== Plasmodium falciparum PF3D7_1315900 (Exportin-T) ==

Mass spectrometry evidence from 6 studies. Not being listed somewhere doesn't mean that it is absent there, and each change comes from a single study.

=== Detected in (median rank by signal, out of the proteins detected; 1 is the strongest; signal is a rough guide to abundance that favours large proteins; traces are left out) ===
- asexual blood stage (Plasmodium falciparum with Homo sapiens); #890 of 5900 (1 study)
- stage V gametocytes; #750 of 2300 (1 study)
- gametocytes; #1200 of 3300 (2 studies, 630 to 1700)
- cultured cells; #1300 of 3800 (2 studies, 1200 to 1400)
- cultured cells (Plasmodium falciparum with Homo sapiens); #1400 of 2600 (1 study)